**Cysteine and histidine-rich domain-containing protein 1 (Chordc1), Mus musculus (entries 1 to 189 of 379)**

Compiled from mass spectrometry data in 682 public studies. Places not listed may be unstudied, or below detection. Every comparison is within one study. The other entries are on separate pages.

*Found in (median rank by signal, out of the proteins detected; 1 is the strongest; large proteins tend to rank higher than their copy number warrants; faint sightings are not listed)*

- blood myeloid cells [#43 of 6000 (1 study)]
- muscle stem cells [#180 of 6900 (1 study)]
- Hoxb8 progenitor cells [#470 of 4800 (1 study)]
- lung adenocarcinoma cells [#540 of 5500 (1 study)]
- spleen T cells [#460 of 3300 (1 study)]
- small cell lung cancer cells [#620 of 5700 (1 study)]
- blood progenitor cells [#760 of 8300 (1 study)]
- mini-oocytes [#670 of 6000 (1 study)]
- posterior presomitic mesoderm [#780 of 7400 (1 study)]
- spinal cord neural stem cells [#690 of 5400 (1 study)]
- anterior presomitic mesoderm [#870 of 7500 (1 study)]
- somites [#880 of 7500 (1 study)]
- embryo head [#890 of 7400 (1 study)]
- Ba/F3 cells [#730 of 4900 (3 studies, 540 to 730)]
- NSC-34 cells [#830 of 6300 (1 study)]
- immortalized macrophages [#740 of 4900 (1 study)]
- bone marrow pro/pre-B cells [#680 of 4200 (1 study)]
- oocytes and preimplantation embryos [#550 of 2600 (1 study)]
- preCFU-E bone marrow progenitors [#720 of 4400 (1 study)]
- head [#830 of 5800 (1 study)]
- peripheral nerve [#590 of 2900 (1 study)]
- lineage-negative bone marrow cells [#700 of 4000 (1 study)]
- full-grown oocytes [#630 of 3200 (2 studies, 580 to 670)]
- CD8+ T cells [#900 of 6500 (15 studies, middle half 800 to 1100)]
- CD4+ T cells [#920 of 6600 (8 studies, middle half 700 to 1100)]
- IMG microglial cells [#1000 of 7700 (2 studies, 820 to 1200)]
- natural killer cells [#820 of 4600 (2 studies, 760 to 880)]
- T cells [#970 of 6100 (3 studies, 690 to 1100)]
- pre-B cells [#680 of 3000 (2 studies, 660 to 710)]
- cultured microglia [#1000 of 7000 (1 study)]
- Hoxb8-FL cells [#640 of 2600 (1 study)]
- E0771 cells [#970 of 6000 (1 study)]
- MPC3 cells [#630 of 2500 (1 study)]
- J774A.1 cells [#980 of 5900 (1 study)]
- lymph node T cells [#1100 of 7000 (1 study)]
- reticulocytes [#570 of 2000 (1 study)]
- N9 microglia [#1000 of 6300 (1 study)]
- cytotoxic T cells [#1100 of 6600 (5 studies, 690 to 1400)]
- cortical astrocytes [#1100 of 6500 (1 study)]
- pericytes [#940 of 5000 (1 study)]
- cancer-associated fibroblasts [#1000 of 5500 (1 study)]
- MutuDC cells [#1100 of 6400 (1 study)]
- lens [#760 of 3100 (2 studies, 640 to 880)]
- LM3 cells [#1000 of 5800 (1 study)]
- activated B cells [#1200 of 7800 (2 studies, 1200 to 1300)]
- 1-cell embryo [#620 of 2000 (2 studies, 580 to 660)]
- hematopoietic progenitor cells [#1100 of 6600 (1 study)]
- CLU177 cells [#910 of 4100 (1 study)]
- AML cells [#1100 of 5600 (1 study)]
- round spermatids [#1100 of 6100 (2 studies, 610 to 1600)]
- immortalized bone marrow-derived macrophages [#980 of 4400 (5 studies, 640 to 1400)]
- thymus [#1300 of 7800 (3 studies, 460 to 2700)]
- spinal cord macrophages [#1400 of 8400 (1 study)]
- peritoneal macrophages [#1200 of 6800 (1 study)]
- bEnd.3 cells [#1100 of 5300 (2 studies)]
- AML12 cells [#970 of 4100 (3 studies, 820 to 1000)]
- frontal cortex [#1100 of 5400 (2 studies, 700 to 1500)]
- T-cell blasts [#990 of 4100 (1 study)]
- gastruloids [#1100 of 5000 (1 study)]
- iKras PDAC cells [#1100 of 5100 (1 study)]
- dorsal root ganglion [#1400 of 7900 (3 studies, 1200 to 1600)]
- NCU10K cells [#930 of 3600 (1 study)]
- colonic mucus [#600 of 1500 (1 study)]
- forebrain [#1400 of 7600 (1 study)]
- RIL-175 cells [#690 of 1900 (1 study)]
- embryonic stem cells [#1100 of 4900 (26 studies, middle half 900 to 1900)]
- retinal progenitor cells [#1100 of 4700 (1 study)]
- fetal liver HSPCs [#970 of 3800 (1 study)]
- preMegE bone marrow progenitors [#1000 of 4200 (1 study)]
- 2-cell embryo [#690 of 1800 (2 studies, 680 to 700)]
- NIH-3T3 cells [#1100 of 4900 (7 studies, 850 to 1800)]
- rectus femoris muscle [#830 of 2700 (1 study)]
- spleen B cells [#1200 of 5900 (2 studies, 870 to 1600)]
- BV-2 cells [#1300 of 6000 (5 studies, 550 to 2500)]
- BMA3.1A7 cells [#1200 of 5500 (1 study)]
- cardiomyocytes [#1200 of 5800 (2 studies, 1100 to 1400)]
- metaphase II oocytes [#670 of 1600 (1 study)]
- MII oocytes [#1200 of 5200 (3 studies, 490 to 1400)]
- CGR8 cells [#1300 of 6000 (1 study)]
- spermatogonia [#1300 of 5900 (2 studies, 1100 to 1500)]
- oocytes [#900 of 2800 (6 studies, 460 to 2300)]
- naive CD8+ T cells [#1200 of 4700 (2 studies, 890 to 1400)]
- bone marrow monocytes [#1100 of 4100 (1 study)]
- Hoxb8-derived macrophages [#1200 of 5100 (2 studies, 1100 to 1400)]
- Hoxb8-derived neutrophils [#1100 of 3900 (1 study)]
- lens fiber cells [#820 of 2300 (1 study)]
- sciatic nerve [#1400 of 6400 (5 studies, 640 to 1500)]
- Th2 cells [#1500 of 7200 (2 studies, 1300 to 1600)]
- embryo [#1300 of 5400 (2 studies, 820 to 1700)]
- RAW264.7 cells [#1200 of 5100 (4 studies, 1100 to 2200)]
- naive CD4+ T cells [#840 of 2300 (2 studies, 750 to 940)]
- leukemia stem cells [#1400 of 6100 (2 studies, 950 to 1800)]
- LLC cells [#1300 of 5500 (1 study)]
- pluripotent stem cells [#1500 of 7000 (1 study)]
- B16 cells [#1300 of 5600 (1 study)]
- cardiac outflow tract [#1400 of 6200 (1 study)]
- TtT/GF cells [#810 of 2000 (1 study)]
- activated splenocytes [#1300 of 5000 (1 study)]
- diaphragm [#1400 of 6100 (1 study)]
- splenic CD4+ T cells [#760 of 1700 (1 study)]
- thalamus [#1700 of 8800 (1 study)]
- midbrain [#1300 of 5100 (1 study)]
- germinal vesicle oocytes [#1100 of 3800 (2 studies, 690 to 1600)]
- Pfa1 embryonic fibroblasts [#820 of 1900 (1 study)]
- Neuro-2a cells [#1600 of 6900 (3 studies, 1200 to 1900)]
- lung tumor-derived cells [#800 of 1800 (1 study)]
- thoracic aorta [#1700 of 7900 (1 study)]
- primary neurons [#1800 of 9200 (1 study)]
- pancreatic cancer cells [#1600 of 7100 (1 study)]
- γδT17 cells [#1500 of 6100 (1 study)]
- C2C12 cells [#1500 of 6100 (2 studies, 1300 to 1700)]
- embryonic cerebral cortex [#1500 of 6200 (2 studies, 940 to 2100)]
- prefrontal cortex [#1400 of 5600 (4 studies, 970 to 1700)]
- gastric epithelial cells [#1300 of 4400 (1 study)]
- lung fibroblasts [#1600 of 7100 (1 study)]
- B16-F10 cells [#1700 of 7400 (1 study)]
- Paneth cells [#1300 of 4600 (1 study)]
- B cells [#1500 of 6000 (3 studies, 850 to 1900)]
- ML-1 cells [#1700 of 7000 (1 study)]
- 4-cell embryo [#890 of 2000 (3 studies, 820 to 1300)]
- skin fibroblasts [#1500 of 5400 (1 study)]
- late 1-cell embryo [#1500 of 5200 (2 studies, 1100 to 1800)]
- pancreas [#1700 of 7000 (3 studies, 1300 to 3100)]
- LSK hematopoietic stem and progenitor cells [#790 of 1500 (1 study)]
- C2C12 myoblasts [#850 of 1700 (1 study)]
- tenocytes [#1600 of 6200 (1 study)]
- primary myoblasts [#1500 of 5000 (2 studies, 1300 to 1600)]
- Paneth cells (Mus musculus with Salmonella enterica) [#1400 of 4600 (1 study)]
- nucleus accumbens [#1500 of 5400 (1 study)]
- mammary tumor cells [#1100 of 2800 (2 studies, 540 to 1600)]
- bone marrow-derived macrophages [#1600 of 5600 (10 studies, middle half 1300 to 1700)]
- brainstem [#1500 of 5000 (2 studies, 1400 to 1500)]
- quadriceps muscle [#1300 of 4000 (3 studies, 900 to 2300)]
- lung neutrophils [#1300 of 4000 (2 studies, 1200 to 1400)]
- ventral tegmental area [#1200 of 3200 (1 study)]
- bone marrow inflammatory monocytes [#1700 of 6700 (1 study)]
- Th17 cells [#1400 of 4600 (2 studies, 1000 to 1800)]
- cultured hippocampal neurons [#1400 of 4400 (1 study)]
- marginal zone B cells [#1500 of 4900 (1 study)]
- splenic marginal zone B cells [#1500 of 4900 (1 study)]
- spermatocytes [#1800 of 7000 (1 study)]
- reprogrammed hepatocytes [#1300 of 3800 (1 study)]
- calvarial osteoblasts [#1500 of 4800 (1 study)]
- 8-cell embryo [#930 of 1900 (4 studies, 800 to 1500)]
- olfactory bulb [#1500 of 5200 (2 studies, 680 to 2400)]
- late 2-cell embryo [#1600 of 5200 (2 studies, 1200 to 1900)]
- cerebral cortex [#1500 of 4800 (14 studies, middle half 1200 to 1700)]
- spleen [#1700 of 6300 (12 studies, middle half 1100 to 2200)]
- intestinal organoids [#1500 of 4600 (3 studies, 1300 to 2100)]
- neuroblastoma tumor [#2000 of 8200 (2 studies, 1300 to 2600)]
- ovary [#1800 of 6900 (2 studies, 1600 to 2000)]
- corpus callosum [#1600 of 5100 (2 studies, 1500 to 1700)]
- hypothalamus [#1400 of 3900 (9 studies, middle half 1100 to 1800)]
- activated T cells [#1000 of 2300 (1 study)]
- heart left ventricle [#1500 of 4600 (4 studies, 1100 to 1600)]
- preosteoclasts [#1600 of 5600 (1 study)]
- cortico-hippocampal neurons [#1400 of 3800 (1 study)]
- hippocampus [#1500 of 4400 (36 studies, middle half 1200 to 1900)]
- testis [#1600 of 5500 (8 studies, middle half 1500 to 2100)]
- striatum [#1700 of 5700 (7 studies, 640 to 1800)]
- embryonic fibroblasts [#1600 of 4800 (26 studies, middle half 1300 to 1800)]
- induced regulatory T cells [#1400 of 3800 (1 study)]
- bone marrow [#1500 of 4400 (4 studies, 910 to 2400)]
- mIMCD-3 cells [#1600 of 5100 (2 studies, 1600 to 1700)]
- cortical neurons (Mus musculus with West Nile virus) [#1600 of 4800 (1 study)]
- neocortex [#1700 of 5100 (1 study)]
- muscle satellite cells [#1200 of 2700 (1 study)]
- cardiac endothelial cells [#1100 of 2100 (1 study)]
- 3T3-L1 adipocytes [#1300 of 3000 (1 study)]
- spinal cord [#1300 of 3300 (5 studies, 800 to 1600)]
- brain [#1600 of 4700 (44 studies, middle half 1300 to 2000)]
- RAW264.7 cells (Mus musculus with Streptococcus suis) [#1300 of 2800 (1 study)]
- liver [#1700 of 4900 (79 studies, middle half 1400 to 2100)]
- blastocyst [#1600 of 4300 (4 studies, 1200 to 2200)]
- muscle [#1400 of 3500 (2 studies, 1300 to 1500)]
- monocytic MDSCs [#1000 of 1900 (1 study)]
- lung tumor [#1700 of 5000 (2 studies, 1600 to 1800)]
- liver sinusoidal endothelial cells [#2000 of 6500 (1 study)]
- adipose tissue [#2000 of 6500 (1 study)]
- osteoclasts [#1400 of 3400 (1 study)]
- MEF cells [#1800 of 5100 (1 study)]
- KPK cells [#1500 of 3700 (1 study)]
- podocytes [#1800 of 5500 (2 studies, 1500 to 2200)]
- MH22a cells [#2000 of 6300 (1 study)]
- microglia [#1900 of 5600 (10 studies, middle half 1800 to 3000)]
- morula [#1000 of 1600 (3 studies, 770 to 1600)]
- bone marrow neutrophils [#1600 of 4000 (3 studies, 1500 to 1900)]
- granulosa cells [#1500 of 3200 (1 study)]
- fibroblasts [#2100 of 6400 (2 studies, 1500 to 2700)]